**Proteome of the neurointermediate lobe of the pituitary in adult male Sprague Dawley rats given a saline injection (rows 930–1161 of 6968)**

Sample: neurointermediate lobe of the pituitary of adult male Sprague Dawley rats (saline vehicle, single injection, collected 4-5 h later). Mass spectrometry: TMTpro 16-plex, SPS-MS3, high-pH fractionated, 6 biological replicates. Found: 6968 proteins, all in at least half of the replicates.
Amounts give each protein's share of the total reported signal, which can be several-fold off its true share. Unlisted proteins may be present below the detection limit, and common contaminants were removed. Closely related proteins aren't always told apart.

| rank | gene name | protein name | share (ppm) |
| --- | --- | --- | --- |
| 930 | Dynll2 | Dynein light chain 2, cytoplasmic | 260 |
| 931 | Hsd17b4 | Peroxisomal multifunctional enzyme type 2 | 260 |
| 932 | Vcpip1 | Deubiquitinating protein VCPIP1 | 260 |
| 933 | Camk2b | Calcium/calmodulin-dependent protein kinase | 260 |
| 934 | Ccdc91 | Coiled-coil domain-containing protein 91 | 260 |
| 935 | F2 | Prothrombin | 260 |
| 936 | Vps35l | VPS35 endosomal protein-sorting factor-like | 260 |
| 937 | Grn | Granulin, isoform CRA_c | 260 |
| 938 | Afdn | Afadin | 260 |
| 939 | Etf1 | Eukaryotic peptide chain release factor subunit 1 | 260 |
| 940 | Cacybp | Calcyclin-binding protein | 260 |
| 941 | Mthfd1l | Formate--tetrahydrofolate ligase | 260 |
| 942 | Gss | Glutathione synthetase | 260 |
| 943 | Aldh3a1 | Aldehyde dehydrogenase, dimeric NADP-preferring | 260 |
| 944 | LOC103690070 | Coxsackie virus and adenovirus receptor-like 1 | 260 |
| 945 | Wdr11 | WD repeat domain 11 | 260 |
| 946 | Apool | Apolipoprotein O-like | 260 |
| 947 | Fam114a1 | Family with sequence similarity 114, member A1 | 260 |
| 948 | Stat1 | Signal transducer and activator of transcription | 260 |
| 949 | Safb | Scaffold attachment factor B1 | 260 |
| 950 | Gda | Guanine deaminase | 260 |
| 951 | Etfdh | Electron transfer flavoprotein-ubiquinone oxidoreductase, mitochondrial | 260 |
| 952 | Gnaq | Guanine nucleotide binding protein, alpha q polypeptide, isoform CRA_a | 260 |
| 953 | Syt5 | Synaptotagmin-5 | 260 |
| 954 | Ddx21 | Nucleolar RNA helicase 2 | 260 |
| 955 | Ap3m1 | AP-3 complex subunit mu-1 | 260 |
| 956 | Arhgap35 | Rho GTPase-activating protein 35 | 260 |
| 957 | Samm50 | Sorting and assembly machinery component 50 homolog | 260 |
| 958 | Glrx3 | Glutaredoxin-3 | 260 |
| 959 | Mtch1 | Mitochondrial carrier 1 | 260 |
| 960 | Rplp1 | Large ribosomal subunit protein P1 | 260 |
| 961 | U2af2 | U2 small nuclear RNA auxiliary factor 2 | 260 |
| 962 | Asah1 | Ceramidase | 260 |
| 963 | Rabggta | Geranylgeranyl transferase type-2 subunit alpha | 260 |
| 964 | Rab11b | Ras-related protein Rab-11B | 260 |
| 965 | Myo18a | Unconventional myosin-XVIIIa | 250 |
| 966 | Pip4k2b | Phosphatidylinositol 5-phosphate 4-kinase type-2 beta | 250 |
| 967 | Wnk1 | Non-specific serine/threonine protein kinase | 250 |
| 968 | Camk2d | Calcium/calmodulin-dependent protein kinase type II subunit delta | 250 |
| 969 | Timp2 | Metalloproteinase inhibitor 2 | 250 |
| 970 | Eftud2 | 116 kDa U5 small nuclear ribonucleoprotein component | 250 |
| 971 | Snx2 | Sorting nexin-2 | 250 |
| 972 | Ipo9 | Importin 9 | 250 |
| 973 | Arpc2 | Actin-related protein 2/3 complex subunit 2 | 250 |
| 974 | Dclk1 | Serine/threonine-protein kinase DCLK1 | 250 |
| 975 | Dnajc3 | DnaJ homolog subfamily C member 3 | 250 |
| 976 | Cab39 | Calcium-binding protein 39 | 250 |
| 977 | Upf1 | UPF1, RNA helicase and ATPase | 250 |
| 978 | Snx5 | Sorting nexin-5 | 250 |
| 979 | Lancl2 | LanC lantibiotic synthetase component C-like 2 (Bacterial) | 250 |
| 980 | Abce1 | ATP-binding cassette subfamily E member 1 | 250 |
| 981 | Idh3g | Isocitrate dehydrogenase | 250 |
| 982 | Kif2a | Kinesin-like protein | 250 |
| 983 | Arfip1 | Arfaptin-1 | 250 |
| 984 | Spock1 | Sparc/osteonectin, cwcv and kazal-like domains proteoglycan 1 | 250 |
| 985 | Bcam | Basal cell adhesion molecule | 250 |
| 986 | Acss3 | Acyl-CoA synthetase short-chain family member 3, mitochondrial | 250 |
| 987 | Dnaja4 | DnaJ (Hsp40) homolog, subfamily A, member 4 | 250 |
| 988 | Fkbp5 | FKBP prolyl isomerase 5 | 250 |
| 989 | Chmp4b | Charged multivesicular body protein 4B | 250 |
| 990 | Syap1 | Synapse associated protein 1 | 250 |
| 991 | Ahsg | Alpha-2-HS-glycoprotein | 250 |
| 992 | Ppp1r21 | Protein phosphatase 1 regulatory subunit 21 | 250 |
| 993 | Smarca5 | SWI/SNF-related, matrix-associated, actin-dependent regulator of chromatin, subfamily a, member 5 | 250 |
| 994 | Khsrp | Far upstream element-binding protein 2 | 250 |
| 995 | Ndufs3 | NADH dehydrogenase [ubiquinone] iron-sulfur protein 3, mitochondrial | 250 |
| 996 | Ubqln1 | Ubiquilin 1, isoform CRA_b | 250 |
| 997 | Emc1 | ER membrane protein complex subunit 1 | 250 |
| 998 | Arl3 | ADP-ribosylation factor-like protein 3 | 250 |
| 999 | Metap2 | Methionine aminopeptidase 2 | 250 |
| 1000 | Nptxr | Neuronal pentraxin receptor | 250 |
| 1001 | Rsu1 | RCG55799, isoform CRA_a | 250 |
| 1002 | Cbx5 | Cbx5 protein | 250 |
| 1003 | Iqgap2 | IQ motif-containing GTPase-activating protein 2 | 250 |
| 1004 | Tpp2 | Tripeptidyl-peptidase 2 | 250 |
| 1005 | Rps13 | Small ribosomal subunit protein uS15 | 250 |
| 1006 | Galnt2 | Polypeptide N-acetylgalactosaminyltransferase 2 | 250 |
| 1007 | Scrn1 | Secernin-1 | 250 |
| 1008 | Susd2 | Sushi domain-containing 2 | 250 |
| 1009 | Nrxn1 | Neurexin-1-beta | 250 |
| 1010 | Napa | Alpha-soluble NSF attachment protein | 250 |
| 1011 | Cep192 | Centrosomal protein 192 | 250 |
| 1012 | Anxa11 | Annexin A11 | 250 |
| 1013 | Dars1 | Aspartate--tRNA ligase, cytoplasmic | 250 |
| 1014 | Drg2 | Developmentally-regulated GTP-binding protein 2 | 250 |
| 1015 | Vps45 | Vacuolar protein sorting-associated protein 45 | 250 |
| 1016 | Arpc1a | Actin-related protein 2/3 complex subunit 1A | 250 |
| 1017 | App | Amyloid-beta precursor protein | 250 |
| 1018 | Clasp2 | CLIP-associating protein 2 | 250 |
| 1019 | Akt1 | RAC-alpha serine/threonine-protein kinase | 250 |
| 1020 | Pnpt1 | Polyribonucleotide nucleotidyltransferase | 240 |
| 1021 | Stk39 | STE20/SPS1-related proline-alanine-rich protein kinase | 240 |
| 1022 | Hspa2 | Heat shock-related 70 kDa protein 2 | 240 |
| 1023 | Gfpt1 | Glutamine--fructose-6-phosphate aminotransferase [isomerizing] 1 | 240 |
| 1024 | Mmut | Methylmalonyl-CoA mutase | 240 |
| 1025 | Eci1 | Enoyl-CoA delta isomerase 1, mitochondrial | 240 |
| 1026 | Gnai2 | Guanine nucleotide-binding protein G(i) subunit alpha-2 | 240 |
| 1027 | Nolc1 | Nucleolar and coiled-body phosphoprotein 1 | 240 |
| 1028 | Nedd4 | E3 ubiquitin-protein ligase | 240 |
| 1029 | Rpl23 | Large ribosomal subunit protein uL14 | 240 |
| 1030 | Tomm34 | Mitochondrial import receptor subunit TOM34 | 240 |
| 1031 | Fubp1 | Far upstream element-binding protein 1 | 240 |
| 1032 | Tor1aip1 | Torsin-1A-interacting protein 1 | 240 |
| 1033 | Cul4b | Cullin 4B | 240 |
| 1034 | Ica1 | Islet cell autoantigen 1 | 240 |
| 1035 | Pitrm1 | Presequence protease, mitochondrial | 240 |
| 1036 | Rab3c | Ras-related protein Rab-3C | 240 |
| 1037 | Pcyox1 | Prenylcysteine oxidase 1 | 240 |
| 1038 | Nap1l4 | Nucleosome assembly protein 1-like 4 | 240 |
| 1039 | Top1 | DNA topoisomerase 1 | 240 |
| 1040 | Tmod3 | RCG25684, isoform CRA_a | 240 |
| 1041 | Fgg | Fibrinogen gamma chain | 240 |
| 1042 | Trim25 | Tripartite motif-containing 25 | 240 |
| 1043 | Ocrl | Phosphoinositide 5-phosphatase | 240 |
| 1044 | Tpd52l2 | Tumor protein D54 | 240 |
| 1045 | Son | SON DNA and RNA-binding protein | 240 |
| 1046 | Xpo7 | Exportin 7 | 240 |
| 1047 | Sept4 | Septin | 240 |
| 1048 | Sae1 | SUMO-activating enzyme subunit 1 | 240 |
| 1049 | LOC299282 | Serine protease inhibitor A3N | 240 |
| 1050 | Rnmt | mRNA cap guanine-N(7) methyltransferase | 240 |
| 1051 | Psme2 | Proteasome activator complex subunit 2 | 240 |
| 1052 | Txnl1 | Thioredoxin-like protein 1 | 240 |
| 1053 | Gstm7 | Glutathione S-transferase Mu 7 | 240 |
| 1054 | Ca2 | Carbonic anhydrase 2 | 240 |
| 1055 | Scn2a | Sodium channel protein type 2 subunit alpha | 240 |
| 1056 | H2afy2 | Core histone macro-H2A | 240 |
| 1057 | Pdxdc1 | Pyridoxal-dependent decarboxylase domain-containing 1 | 240 |
| 1058 | Capza1 | F-actin-capping protein subunit alpha-1 | 240 |
| 1059 | Dcps | CMP-N-acetylneuraminate-beta-galactosamide-alpha-2,3-sialyltransferase 4 | 240 |
| 1060 | Cyb5r3 | NADH-cytochrome b5 reductase 3 | 240 |
| 1061 | Qars1 | Glutamine--tRNA ligase | 240 |
| 1062 | Sec22b | Vesicle-trafficking protein SEC22b | 240 |
| 1063 | Capn2 | Calpain-2 catalytic subunit | 240 |
| 1064 | Clic1 | Chloride intracellular channel protein 1 | 240 |
| 1065 | Inpp4a | Inositol polyphosphate-4-phosphatase type I A | 240 |
| 1066 | Clip1 | CAP-Gly domain-containing linker protein 1 | 240 |
| 1067 | Dpp6 | Dipeptidyl aminopeptidase-like protein 6 | 240 |
| 1068 | Pcm1 | Pericentriolar material 1 | 240 |
| 1069 | Gbp2 | Guanylate-binding protein 2 | 240 |
| 1070 | Rab3gap2 | Rab3 GTPase-activating protein non-catalytic subunit | 240 |
| 1071 | Mtr | Methionine synthase | 240 |
| 1072 | AABR07016623.1 | 60S ribosomal protein L28 | 240 |
| 1073 | Ide | Insulin-degrading enzyme | 240 |
| 1074 | Sub1 | Activated RNA polymerase II transcriptional coactivator p15 | 240 |
| 1075 | Ace | Angiotensin-converting enzyme | 240 |
| 1076 | Ampd2 | AMP deaminase 2 | 240 |
| 1077 | Enpep | Aminopeptidase | 230 |
| 1078 | Chchd3 | Coiled-coil-helix-coiled-coil-helix domain-containing 3 | 230 |
| 1079 | Smarca2 | SWI/SNF-related, matrix-associated, actin-dependent regulator of chromatin, subfamily a, member 2 | 230 |
| 1080 | Srrt | Serrate, RNA effector molecule | 230 |
| 1081 | Pygl | Glycogen phosphorylase, liver form | 230 |
| 1082 | Abca2 | ATP-binding cassette sub-family A member 2 | 230 |
| 1083 | Tnpo1 | Transportin 1 | 230 |
| 1084 | Mccc1 | Methylcrotonoyl-CoA carboxylase subunit alpha, mitochondrial | 230 |
| 1085 | Ddx19a | DEAD-box helicase 19A | 230 |
| 1086 | Mccc2 | Methylcrotonoyl-CoA carboxylase beta chain, mitochondrial | 230 |
| 1087 | Psmd5 | 26S proteasome non-ATPase regulatory subunit 5 | 230 |
| 1088 | Lrpap1 | Alpha-2-macroglobulin receptor-associated protein | 230 |
| 1089 | Hsdl2 | Hydroxysteroid dehydrogenase-like protein 2 | 230 |
| 1090 | Sh3gl3 | Endophilin-A3 | 230 |
| 1091 | Coro1c | Coronin 1C | 230 |
| 1092 | Psmd6 | Proteasome 26S subunit, non-ATPase 6 | 230 |
| 1093 | Atp2b4 | Plasma membrane calcium-transporting ATPase 4 | 230 |
| 1094 | Hint1 | Adenosine 5'-monophosphoramidase HINT1 | 230 |
| 1095 | RGD1566085 | Similar to pyridoxal (pyridoxine, vitamin B6) kinase | 230 |
| 1096 | Rragc | Ras-related GTP-binding protein | 230 |
| 1097 | Dlst | Dihydrolipoyllysine-residue succinyltransferase component of 2-oxoglutarate dehydrogenase complex, mitochondrial | 230 |
| 1098 | Tagln2 | Transgelin-2 | 230 |
| 1099 | H1f2 | H1.2 linker histone, cluster member | 230 |
| 1100 | Syt17 | Synaptotagmin-17 | 230 |
| 1101 | Lsamp | Limbic system-associated membrane protein | 230 |
| 1102 | Lamp1 | Lysosome-associated membrane glycoprotein 1 | 230 |
| 1103 | Ndufab1 | Acyl carrier protein | 230 |
| 1104 | Inpp5a | Inositol polyphosphate-5-phosphatase A | 230 |
| 1105 | Ltn1 | E3 ubiquitin-protein ligase listerin | 230 |
| 1106 | Slc4a1 | Band 3 anion transport protein | 230 |
| 1107 | Xpo5 | Exportin 5 | 230 |
| 1108 | Dhtkd1 | 2-oxoadipate dehydrogenase complex component E1 | 230 |
| 1109 | Gfm1 | Elongation factor G, mitochondrial | 230 |
| 1110 | Supt16h | FACT complex subunit | 230 |
| 1111 | Elp2 | Elongator complex protein 2 | 230 |
| 1112 | Dnpep | Aspartyl aminopeptidase | 230 |
| 1113 | Wdfy3 | WD repeat and FYVE domain-containing 3 | 230 |
| 1114 | Vps50 | Syndetin | 230 |
| 1115 | Pfn2 | Profilin | 230 |
| 1116 | Jup | Junction plakoglobin | 230 |
| 1117 | Tspan6 | Tetraspanin | 230 |
| 1118 | Fxr1 | Fragile X mental retardation syndrome-related protein 1 | 230 |
| 1119 | Abcc1 | Multidrug resistance-associated protein 1 | 230 |
| 1120 | Eif3e | Eukaryotic translation initiation factor 3 subunit E | 230 |
| 1121 | Nap1l1 | Nucleosome assembly protein 1-like 1 | 230 |
| 1122 | LOC103690031 | Sterile alpha motif domain-containing protein 9-like | 230 |
| 1123 | Ces1d | Carboxylic ester hydrolase | 230 |
| 1124 | Uchl3 | Ubiquitin carboxyl-terminal hydrolase isozyme L3 | 230 |
| 1125 | Eci2 | Enoyl-CoA delta isomerase 2 | 230 |
| 1126 | Cops5 | COP9 signalosome subunit 5 | 230 |
| 1127 | Vps11 | Vacuolar protein sorting-associated protein 11 homolog | 230 |
| 1128 | Phb2 | Prohibitin-2 | 230 |
| 1129 | Atp5pf | ATP synthase peripheral stalk subunit F6, mitochondrial | 230 |
| 1130 | Wdr44 | WD repeat-containing protein 44 | 230 |
| 1131 | Dtx3l | E3 ubiquitin-protein ligase | 230 |
| 1132 | Rpl11 | 60S ribosomal protein L11 | 230 |
| 1133 | Cd47 | Leukocyte surface antigen CD47 | 230 |
| 1134 | Tpd52 | Tumor protein D52 | 230 |
| 1135 | Chl1 | Cell adhesion molecule L1-like | 220 |
| 1136 | Prune1 | Exopolyphosphatase PRUNE1 | 220 |
| 1137 | Rcn1 | Reticulocalbin 1 | 220 |
| 1138 | Sars | Serine--tRNA ligase | 220 |
| 1139 | Ppp2r2a | Serine/threonine-protein phosphatase 2A 55 kDa regulatory subunit B alpha isoform | 220 |
| 1140 | Csnk2a1 | Casein kinase II subunit alpha | 220 |
| 1141 | Cmas | N-acylneuraminate cytidylyltransferase | 220 |
| 1142 | Atp1b3 | Sodium/potassium-transporting ATPase subunit beta-3 | 220 |
| 1143 | Eps15 | Epidermal growth factor receptor pathway substrate 15 | 220 |
| 1144 | Dctn4 | Dynactin subunit 4 | 220 |
| 1145 | Hspa13 | Heat shock 70 kDa protein 13 | 220 |
| 1146 | Pfdn6 | H2-K region expressed gene 2, rat orthologue | 220 |
| 1147 | Svil | Supervillin | 220 |
| 1148 | Tfam | Transcription factor A, mitochondrial | 220 |
| 1149 | Eps8l2 | EPS8-like 2 | 220 |
| 1150 | C1qbp | Complement component 1 Q subcomponent-binding protein, mitochondrial | 220 |
| 1151 | Syp | Synaptophysin | 220 |
| 1152 | Cops3 | COP9 signalosome complex subunit 3 | 220 |
| 1153 | Slc3a2 | Amino acid transporter heavy chain SLC3A2 | 220 |
| 1154 | Rpl6 | Large ribosomal subunit protein eL6 | 220 |
| 1155 | Etl4 | Enhancer trap locus 4 | 220 |
| 1156 | Rtca | RNA 3'-terminal-phosphate cyclase (ATP) | 220 |
| 1157 | Farp1 | FERM, ARHGEF and pleckstrin domain-containing protein 1 | 220 |
| 1158 | Vps51 | Vacuolar protein sorting-associated protein 51 homolog | 220 |
| 1159 | Hibadh | 3-hydroxyisobutyrate dehydrogenase, mitochondrial | 220 |
| 1160 | Birc6 | Baculoviral IAP repeat-containing 6 | 220 |
| 1161 | Lrrc59 | Leucine-rich repeat-containing protein 59 | 220 |